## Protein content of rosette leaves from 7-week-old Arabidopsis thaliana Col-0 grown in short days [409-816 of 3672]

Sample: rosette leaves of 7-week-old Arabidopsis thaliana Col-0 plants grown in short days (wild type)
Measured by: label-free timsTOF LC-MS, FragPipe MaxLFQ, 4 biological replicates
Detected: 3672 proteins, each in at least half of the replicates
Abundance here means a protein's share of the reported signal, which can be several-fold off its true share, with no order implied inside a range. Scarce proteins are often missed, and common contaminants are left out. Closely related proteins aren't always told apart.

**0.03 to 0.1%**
ACBP6 Acyl-CoA-binding domain-containing protein 6
ACP3 Acyl carrier protein 3, chloroplastic
ADK1 Adenylate kinase 4
AHA1 ATPase 1, plasma membrane-type
AIR12 Auxin-induced in root cultures protein 12
ALDH11A3 NADP-dependent glyceraldehyde-3-phosphate dehydrogenase
ALDH5F1 Succinate-semialdehyde dehydrogenase, mitochondrial
AMC4 Metacaspase-4
APE1 ACCLIMATION OF PHOTOSYNTHESIS TO ENVIRONMENT
APX3 L-ascorbate peroxidase 3
APXS L-ascorbate peroxidase S, chloroplastic/mitochondrial
ARFA1F ADP-ribosylation factor A1F
At1g09640 Probable elongation factor 1-gamma 1
At1g14810 Semialdehyde dehydrogenase family protein
At1g21680 DPP6 N-terminal domain-like protein
At1g29880 Glycine--tRNA ligase, mitochondrial 1
At1g33590 Leucine-rich repeat (LRR) family protein
At1g52510 (thale cress) hypothetical protein
At1g70730 Probable phosphoglucomutase, cytoplasmic 2
At1g75040 Pathogenesis-related protein 5
At1g75280 Isoflavone reductase homolog P3
At1g77060 Carboxyvinyl-carboxyphosphonate phosphorylmutase, chloroplastic
At1g78850 EP1-like glycoprotein 3
At2g21390 Coatomer subunit alpha-2
At2g23120 Expressed protein
At2g27680 At2g27680/F15K20.22
At2g30930 Expressed protein
At2g34460 Uncharacterized protein At2g34460, chloroplastic
At2g35410 Putative chloroplast RNA binding protein
At3g08740 Elongation factor P (EF-P) family protein
At3g13930 Dihydrolipoyllysine-residue acetyltransferase component 2 of pyruvate dehydrogenase complex, mitochondrial
At3g15260 Probable protein phosphatase 2C 39
At3g16530 Lectin-like protein At3g16530
At3g23600 Dienelactone hydrolase domain-containing protein
At3g26450 Major latex protein, putative
At3g52990 Pyruvate kinase
At3g53980 (thale cress) hypothetical protein
At3g55410 2-oxoglutarate dehydrogenase, E1 subunit-like protein
At3g59780 Rhodanese/Cell cycle control phosphatase superfamily protein
At4g10300 (S)-ureidoglycine aminohydrolase cupin domain-containing protein
At4g27700 Rhodanese-like domain-containing protein 14, chloroplastic
At4g31140 Glucan endo-1,3-beta-glucosidase 5
At5g11700 Uncharacterized protein At5g11700
At5g16400 Thioredoxin F2, chloroplastic
At5g19250 Uncharacterized GPI-anchored protein At5g19250
At5g42765 Uncharacterized protein
At5g47030 ATP synthase subunit delta', mitochondrial
At5g47840 Adenylate kinase 2, chloroplastic
At5g56260 Putative 4-hydroxy-4-methyl-2-oxoglutarate aldolase 3
AtHBP1 cytosolic heme (tetrapyrrole) binding protein 1, haem-binding protein 1
AtHBP2 haem-binding protein 2, cytosolic heme (tetrapyrrole) binding protein 2
AtUSP Universal stress protein
AVP1 Pyrophosphate-energized vacuolar membrane proton pump 1
BFRUCT3 Acid beta-fructofuranosidase 3, vacuolar
BFRUCT4 Acid beta-fructofuranosidase 4, vacuolar
BGAL6 Beta-galactosidase 6
BGLU40 Beta-glucosidase 40
BOU Mitochondrial carnitine/acylcarnitine carrier-like protein
BXL1 Beta-D-xylosidase 1
CAM4 calmodulin 4, CALMODULIN 4
CBSX2 CBS domain-containing protein CBSX2, chloroplastic
CCD4 Probable carotenoid cleavage dioxygenase 4, chloroplastic
CDC48A Cell division control protein 48 homolog A
ChlADR1 NADPH-dependent aldehyde reductase 1, chloroplastic
CIP1 COP1-interactive protein 1
CLH1 Chlorophyllase-1
CLPP4 ATP-dependent Clp protease proteolytic subunit 4, chloroplastic
CLPR1 ATP-dependent Clp protease proteolytic subunit-related protein 1, chloroplastic
CLPT2 ATP-dependent Clp protease ATP-binding subunit CLPT2, chloroplastic
CNX1 Calnexin homolog 1
COR15B Protein COLD-REGULATED 15B, chloroplastic
COX6B-1 Cytochrome c oxidase subunit 6b-1
CP31A 31 kDa ribonucleoprotein, chloroplastic
CP33 RNA-binding protein CP33, chloroplastic
CRA1 12S seed storage protein CRA1
CRT1 Calreticulin-1
CSD2 Superoxide dismutase [Cu-Zn] 2, chloroplastic
CSY4 Citrate synthase 4, mitochondrial
CYP18-4 Peptidyl-prolyl cis-trans isomerase CYP18-4
CYS4 Cysteine proteinase inhibitor 4
CYS6 Cysteine proteinase inhibitor 6
CYTB5-E Cytochrome b5 isoform E
DAP LL-diaminopimelate aminotransferase, chloroplastic
DHQS 3-dehydroquinate synthase, chloroplastic
DPE2 4-alpha-glucanotransferase DPE2
DRN1
EGY2 Probable zinc metalloprotease EGY2, chloroplastic
ELF5A-2 Eukaryotic translation initiation factor 5A-2
ERD7 Protein EARLY-RESPONSIVE TO DEHYDRATION 7, chloroplastic
FAP1 Fatty-acid-binding protein 1
FD1 Ferredoxin-1, chloroplastic
FTSH1 ATP-dependent zinc metalloprotease FTSH 1, chloroplastic
FTSH8 ATP-dependent zinc metalloprotease FTSH 8, chloroplastic
GAPC1 Glyceraldehyde-3-phosphate dehydrogenase GAPC1, cytosolic
GDPDL3 Glycerophosphodiester phosphodiesterase GDPDL3
GET3D ATPase GET3D, chloroplastic
GLDP2 Glycine dehydrogenase (decarboxylating) 2, mitochondrial
GRF2 14-3-3-like protein GF14 omega
GRF4 14-3-3-like protein GF14 phi
GRF6 14-3-3-like protein G-BOX factor 14 lambda
GRF7 14-3-3-like protein GF14 nu
GSH1 Glutamate--cysteine ligase, chloroplastic
GSTL2 Glutathione S-transferase L2, chloroplastic
GSTU5 Glutathione S-transferase U5
HCF244 Protein HIGH CHLOROPHYLL FLUORESCENCE PHENOTYPE 244, chloroplastic
HEMC Porphobilinogen deaminase, chloroplastic
HIR3 Hypersensitive-induced response protein 3
HSBP Heat shock factor-binding protein
HSP70-7 Heat shock 70 kDa protein 7, chloroplastic
HSP90-7 Endoplasmin homolog
IDH5 Isocitrate dehydrogenase [NAD] catalytic subunit 5, mitochondrial
IMDH3 3-isopropylmalate dehydrogenase 3, chloroplastic
ISPD 2-C-methyl-D-erythritol 4-phosphate cytidylyltransferase, chloroplastic
KAB1 Probable voltage-gated potassium channel subunit beta
LHCA5 Photosystem I chlorophyll a/b-binding protein 5, chloroplastic
LOX4 Lipoxygenase 4, chloroplastic
LPA1 Protein LOW PSII ACCUMULATION 1, chloroplastic
MCCA Methylcrotonoyl-CoA carboxylase subunit alpha, mitochondrial
MDL2 MIF/D-DT-like 2
MET1 Protein MET1, chloroplastic
METK4 S-adenosylmethionine synthase 4
MLP43 MLP-like protein 43
MOD1 Enoyl-[acyl-carrier-protein] reductase [NADH], chloroplastic
MSRB2 Peptide methionine sulfoxide reductase B2, chloroplastic
MTV1 Protein MODIFIED TRANSPORT TO THE VACUOLE 1
NADP-ME2 NADP-dependent malic enzyme 2
NAP1;2 Nucleosome assembly protein 1;2
NDPK3 Nucleoside diphosphate kinase III, chloroplastic/mitochondrial
NHL3 NDR1/HIN1-like protein 3
NOL Chlorophyll(ide) b reductase NOL, chloroplastic
NQR NADPH:quinone oxidoreductase
NSP1 Thiohydroximate-O-sulfate sulfur/sulfate-lyase (nitrile-forming) NSP1
PAB1 Proteasome subunit alpha type-2-A
PABN2 Polyadenylate-binding protein 2
PAE1 Proteasome subunit alpha type-5-A
PAP26 Bifunctional purple acid phosphatase 26
PAP9 Probable plastid-lipid-associated protein 9, chloroplastic
PDIL1-1 Protein disulfide isomerase-like 1-1
PDIL2-1 Protein disulfide-isomerase like 2-1
PDIL5-1 Protein disulfide-isomerase 5-1
PDX11 Pyridoxal 5'-phosphate synthase subunit PDX1.1
PGDH1 D-3-phosphoglycerate dehydrogenase 1, chloroplastic
PGM1 2,3-bisphosphoglycerate-independent phosphoglycerate mutase 1
PGM2 Probable 2,3-bisphosphoglycerate-independent phosphoglycerate mutase 2
PIFI Protein POST-ILLUMINATION CHLOROPHYLL FLUORESCENCE INCREASE, chloroplastic
PNSL3 Photosynthetic NDH subunit of lumenal location 3, chloroplastic
PNSL5 Photosynthetic NDH subunit of lumenal location 5, chloroplastic
POP2 Gamma-aminobutyrate transaminase POP2, mitochondrial
PPA1 Soluble inorganic pyrophosphatase 1
PPC1 Phosphoenolpyruvate carboxylase 1
PPC4-2 Probable protein phosphatase 2C 21
PPD4 PsbP domain-containing protein 4, chloroplastic
PPDK Pyruvate, phosphate dikinase 1, chloroplastic
PREP1 Presequence protease 1, chloroplastic/mitochondrial
PSAO Photosystem I subunit O
PSRP5 Large ribosomal subunit protein cL37
PYD3 Beta-ureidopropionase
QCR7-1 Cytochrome b-c1 complex subunit 7-1, mitochondrial
RAN1 GTP-binding nuclear protein Ran-1
RANBP1A Ran-binding protein 1 homolog a
RCCR Red chlorophyll catabolite reductase, chloroplastic
RGP2 UDP-arabinopyranose mutase 2
RPL1 Large ribosomal subunit protein uL1c
RPL11 Large ribosomal subunit protein uL11c
RPL11A Large ribosomal subunit protein uL5z
RPL13B Large ribosomal subunit protein eL13z
RPL18C Large ribosomal subunit protein eL18x
rpl2-A Large ribosomal subunit protein uL2cz/uL2cy
RPL4 Large ribosomal subunit protein uL4c
RPL4A Large ribosomal subunit protein uL4z
RPL5A Large ribosomal subunit protein uL18z
RPL6 Large ribosomal subunit protein uL6c
RPL8A Large ribosomal subunit protein uL2z
RPL9B Large ribosomal subunit protein uL6z/uL6y
RPP1A Large ribosomal subunit protein P1w
RPP2B Large ribosomal subunit protein P2y
RPP3B Large ribosomal subunit protein P3y
rps11 Small ribosomal subunit protein uS11c
RPS14B Small ribosomal subunit protein uS11y
RPS6 Small ribosomal subunit protein bS6c
RPS7C Small ribosomal subunit protein eS7x
RPSaA Small ribosomal subunit protein uS2z
SCPL8 Serine carboxypeptidase-like 8
SDH Sorbitol dehydrogenase
SFGH S-formylglutathione hydrolase
SIR Assimilatory sulfite reductase (ferredoxin), chloroplastic
STIC2 Nucleoid-associated protein At2g24020, chloroplastic
STR16 Thiosulfate sulfurtransferase 16, chloroplastic
SVB2 SVB-like
TIC110 Protein TIC110, chloroplastic
TIC55 Protein TIC 55, chloroplastic
TIC62 Protein TIC 62, chloroplastic
TIF3B1 Eukaryotic translation initiation factor 3 subunit B
TLL1 ARABIDOPSIS THALIANA TRIACYLGLYCEROL LIPASE-LIKE 1, triacylglycerol lipase-like 1
TUA3 tubulin alpha-3
UP3 Stress-response A/B barrel domain-containing protein UP3
VDE1 Violaxanthin de-epoxidase, chloroplastic
VLN3 Villin-3
YchF1 Obg-like ATPase 1

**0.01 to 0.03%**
ACO1 Aconitate hydratase 1
ACT1 ARABIDOPSIS ACTIN 1, actin 1
AGAL3 Alpha-galactosidase 3
AKR2B Ankyrin repeat domain-containing protein 2B
ALATS Alanine--tRNA ligase
ALDH2C4 Aldehyde dehydrogenase family 2 member C4
AOC2 Allene oxide cyclase 2, chloroplastic
AQI aquaporin interactor
ARGAH1 Arginase 1, mitochondrial
ARL8A ADP-ribosylation factor-like protein 8a
ARP4 Actin-related protein 4
ASPG1 Protein ASPARTIC PROTEASE IN GUARD CELL 1
At1g01080 RNA-binding (RRM/RBD/RNP motifs) family protein
At1g01170 (thale cress) hypothetical protein
At1g04420 Aldo/keto reducatase family protein
At1g06690 Uncharacterized oxidoreductase At1g06690, chloroplastic
At1g08110 Lactoylglutathione lyase
At1g23190 Probable phosphoglucomutase, cytoplasmic 1
At1g24360 3-oxoacyl-[acyl-carrier-protein] reductase, chloroplastic
At1g29670 GDSL esterase/lipase At1g29670
At1g49750 At1g49750
At1g54500 At1g54500/F20D21_31
At1g60710 Probable aldo-keto reductase 4
At1g68590 Small ribosomal subunit protein cS23z
At2g19940 Probable N-acetyl-gamma-glutamyl-phosphate reductase, chloroplastic
At2g20690 Riboflavin synthase
At2g21160 Translocon-associated protein subunit alpha
At2g22230 3-hydroxyacyl-[acyl-carrier-protein] dehydratase
At2g26500 Cytochrome b6f complex subunit (PetM)
At2g32520 Alpha/beta-Hydrolases superfamily protein
At2g33210 Chaperonin CPN60-like 1, mitochondrial
At2g43945 Cysteine sulfinate desulfinase/cysteine desulfurase and related enzymes
At2g47710 Adenine nucleotide alpha hydrolases-like superfamily protein
At3g05900 Uncharacterized protein
At3g11780 MD-2-related lipid recognition domain-containing protein / ML domain-containing protein
At3g11930 UspA domain-containing protein
At3g17020 AT3g17020/K14A17_14
At3g24170 Glutathione reductase, cytosolic
At4g15545 Uncharacterized protein At4g15545
At4g18440 Adenylosuccinate lyase
At4g22670 FAM10 family protein At4g22670
At4g24830 Argininosuccinate synthase, chloroplastic
At4g25900 glucose-6-phosphate 1-epimerase
At4g28440 Uncharacterized protein At4g28440
At4g37550 Acetamidase/Formamidase family protein
At5g03660 Uncharacterized protein
At5g08300 Succinate--CoA ligase [ADP-forming] subunit alpha-1, mitochondrial
At5g12950 Proline-tRNA ligase (DUF1680)
At5g13980 Probable alpha-mannosidase At5g13980
At5g14260 Uncharacterized protein At5g14260
At5g16810 Protein kinase domain-containing protein
At5g19140 (thale cress) hypothetical protein
At5g27470 Serine--tRNA ligase, cytoplasmic
At5g48790 LOW PSII ACCUMULATION protein (DUF1995)
At5g52840 Probable NADH dehydrogenase [ubiquinone] 1 alpha subcomplex subunit 5, mitochondrial
At5g53850 Probable bifunctional methylthioribulose-1-phosphate dehydratase/enolase-phosphatase E1
At5g55070 Dihydrolipoyllysine-residue succinyltransferase component of 2-oxoglutarate dehydrogenase complex 1, mitochondrial
At5g66090 Cell wall integrity/stress response component
AtMtATP6
ATPC ATP synthase subunit gamma, mitochondrial
BAM2 Beta-amylase 2, chloroplastic
BCB Blue copper protein
BCCP1 Biotin carboxyl carrier protein of acetyl-CoA carboxylase 1, chloroplastic
CAC2 Biotin carboxylase, chloroplastic
CBSX3 CBS domain-containing protein CBSX3, mitochondrial
CDSP32 Thioredoxin-like protein CDSP32, chloroplastic
CGE2 Chloroplast GrpE 2
CHLI1 Magnesium-chelatase subunit ChlI-1, chloroplastic
CHLP Geranylgeranyl diphosphate reductase, chloroplastic
CLPP5 ATP-dependent Clp protease proteolytic subunit 5, chloroplastic
CLPR2 ATP-dependent Clp protease proteolytic subunit-related protein 2, chloroplastic
CLPR3 ATP-dependent Clp protease proteolytic subunit-related protein 3, chloroplastic
CLPR4 ATP-dependent Clp protease proteolytic subunit-related protein 4, chloroplastic
CLPT1 ATP-dependent Clp protease ATP-binding subunit CLPT1, chloroplastic
CP31B RNA-binding protein CP31B, chloroplastic
CPN60 Chaperonin CPN60, mitochondrial
CPX1 Coproporphyrinogen-III oxidase 1, chloroplastic
CRT2 Calreticulin-2
CYP20-1 Peptidyl-prolyl cis-trans isomerase CYP20-1
CYP28 Peptidyl-prolyl cis-trans isomerase CYP28, chloroplastic
CYSD2 Bifunctional L-3-cyanoalanine synthase/cysteine synthase D2
CYTB5-D Cytochrome B5 isoform D
DEGP8 Protease Do-like 8, chloroplastic
DHAR2 Glutathione S-transferase DHAR2
DJ1B Protein DJ-1 homolog B
EBP1 ERBB-3 BINDING PROTEIN 1
EMB2360 Glutathione reductase, chloroplastic
FKBP13 Peptidyl-prolyl cis-trans isomerase FKBP13, chloroplastic
FLA13 Fasciclin-like arabinogalactan protein 13
FLA7 Fasciclin-like arabinogalactan protein 7
FLA9 Fasciclin-like arabinogalactan protein 9
FOLD2 Bifunctional protein FolD 2
FTRC Ferredoxin-thioredoxin reductase catalytic chain, chloroplastic
FUM2 Fumarate hydratase 2
GAMMACA2 Gamma carbonic anhydrase 2, mitochondrial
GET3B ATPase GET3B
GLB1 Nitrogen regulatory protein P-II homolog
GLXI-like Glyoxalase I-Like
GLY3 Persulfide dioxygenase ETHE1 homolog, mitochondrial
GPX2 Probable glutathione peroxidase 2
GPX6 Probable phospholipid hydroperoxide glutathione peroxidase 6, mitochondrial
GRF10 14-3-3-like protein GF14 epsilon
GSL-OH Probable 2-oxoacid dependent dioxygenase
GSM2 Glc-hypersensitive mutant 2, transaldolase 2
GSTF7 Glutathione S-transferase F7
GSTU20 Glutathione S-transferase U20
HEL Hevein-like preproprotein
HEME2 Uroporphyrinogen decarboxylase 2, chloroplastic
HIR2 Hypersensitive-induced response protein 2
HON4
HSP70-10 Heat shock 70 kDa protein 10, mitochondrial
HSP70-4 Heat shock 70 kDa protein 4
IDH1 Isocitrate dehydrogenase [NAD] regulatory subunit 1, mitochondrial
IMPL1 Phosphatase IMPL1, chloroplastic
ISPF 2-C-methyl-D-erythritol 2,4-cyclodiphosphate synthase, chloroplastic
ISPG 4-hydroxy-3-methylbut-2-en-1-yl diphosphate synthase (ferredoxin), chloroplastic
JAL35 Jacalin-related lectin 35
KAS1 3-oxoacyl-[acyl-carrier-protein] synthase I, chloroplastic
KPHMT2 3-methyl-2-oxobutanoate hydroxymethyltransferase 2, mitochondrial
LAP2 Leucine aminopeptidase 2, chloroplastic
LEC Lectin-like protein LEC
LPD2 Dihydrolipoyl dehydrogenase 2, mitochondrial
LTP3 Non-specific lipid-transfer protein 3
LTPG1 Non-specific lipid transfer protein GPI-anchored 1
LTPG2 Non-specific lipid transfer protein GPI-anchored 2
MDAR2 Monodehydroascorbate reductase 2
MEE59 maternal effect embryo arrest 59
MES2 Methylesterase 2
Mge2 GrpE protein homolog 2, mitochondrial
MP3 Probable steroid-binding protein 3
MPH1 Protein MAINTENANCE OF PSII UNDER HIGH LIGHT 1
MPPalpha1 Probable mitochondrial-processing peptidase subunit alpha-1, mitochondrial
MPT3 Mitochondrial phosphate carrier protein 3, mitochondrial
MSBP2 Membrane steroid-binding protein 2
MSR4 Peptide methionine sulfoxide reductase A4, chloroplastic
NAGK Acetylglutamate kinase, chloroplastic
ndhK NAD(P)H-quinone oxidoreductase subunit K, chloroplastic
ndhM NAD(P)H-quinone oxidoreductase subunit M, chloroplastic
ndhS NAD(P)H-quinone oxidoreductase subunit S, chloroplastic
NdhV
NEET CDGSH iron-sulfur domain-containing protein NEET
OHP2 Light-harvesting complex-like protein OHP2, chloroplastic
OOP Organellar oligopeptidase A, chloroplastic/mitochondrial
OTC Ornithine transcarbamylase, chloroplastic
P5CSA Delta-1-pyrroline-5-carboxylate synthase A
PAG1 Proteasome subunit alpha type-3
PAP12 Probable plastid-lipid-associated protein 12, chloroplastic
PAP8 Probable plastid-lipid-associated protein 8, chloroplastic
PBF1 Proteasome subunit beta type-1
PDIL1-2 Protein disulfide isomerase-like 1-2
PDX12 Pyridoxal 5'-phosphate synthase-like subunit PDX1.2
PGF5 Polygalacturonase Clade F 5
PGMP Phosphoglucomutase, chloroplastic
PHB3 Prohibitin-3, mitochondrial
PHS1 Alpha-glucan phosphorylase 1
PICC PAMP-INDUCED COILED COIL
PNSL4 Photosynthetic NDH subunit of lumenal location 4, chloroplastic
PORB Protochlorophyllide reductase B, chloroplastic
PORC Protochlorophyllide reductase C, chloroplastic
PPD5 PsbP domain-containing protein 5, chloroplastic
PURA Adenylosuccinate synthetase, chloroplastic
PYD1 Dihydropyrimidine dehydrogenase (NADP(+)), chloroplastic
RABD2C Ras-related protein RABD2c
RACK1A Small ribosomal subunit protein RACK1z
RANBP1B Ran-binding protein 1 homolog b
RIQ2
RPL13 Large ribosomal subunit protein uL13c
rpl14 Large ribosomal subunit protein uL14c
RPL21 Large ribosomal subunit protein bL21c
RPL24B Large ribosomal subunit protein eL24y
RPL27C Large ribosomal subunit protein eL27x
RPL29 Large ribosomal subunit protein uL29c
rpl32 Large ribosomal subunit protein bL32c
RPL32A Large ribosomal subunit protein eL32z
RPL6C Large ribosomal subunit protein eL6x
RPL7B Large ribosomal subunit protein uL30y
RPL9 Large ribosomal subunit protein bL9c
RPN10 26S proteasome non-ATPase regulatory subunit 4 homolog
RPS1 Small ribosomal subunit protein bS1c
RPS11A Small ribosomal subunit protein uS17z
RPS16-1 Small ribosomal subunit protein bS16cy
RPS17 Small ribosomal subunit protein uS17c
RPS18A Small ribosomal subunit protein uS13z/uS13y/uS13x
rps19 Small ribosomal subunit protein uS19c
RPS20A Small ribosomal subunit protein uS10z/uS10x
RPS2C Small ribosomal subunit protein uS5x
rps5 Small ribosomal subunit protein uS5c
RPS5B Small ribosomal subunit protein uS7y
RPS8A Small ribosomal subunit protein eS8z
SAG13 Senescence-associated protein 13
SAL1 3'(2'),5'-bisphosphate nucleotidase 1
SDH1-1 Succinate dehydrogenase [ubiquinone] flavoprotein subunit 1, mitochondrial
SDR1 (+)-neomenthol dehydrogenase
SHM4 Serine hydroxymethyltransferase 4
SPI-1 Subtilisin Propeptide-Like Inhibitor 1
SRC2 Protein SRC2 homolog
THFS Formate--tetrahydrofolate ligase
TIG Trigger factor-like protein TIG, Chloroplastic
TRX5 Thioredoxin H5
TS1 Threonine synthase 1, chloroplastic
TSA1 Tryptophan synthase alpha chain, chloroplastic
TSB1 Tryptophan synthase beta chain 1, chloroplastic
TUBB4 Tubulin beta-4 chain
UBC36 Ubiquitin-conjugating enzyme E2 36
UCR1-2 Cytochrome b-c1 complex subunit Rieske-2, mitochondrial
UGP1 UTP--glucose-1-phosphate uridylyltransferase 1
WIN1 Acetylornithine aminotransferase, chloroplastic/mitochondrial
XTH24 Xyloglucan endotransglucosylase/hydrolase protein 24
Y3IP1 Ycf3-interacting protein 1, chloroplastic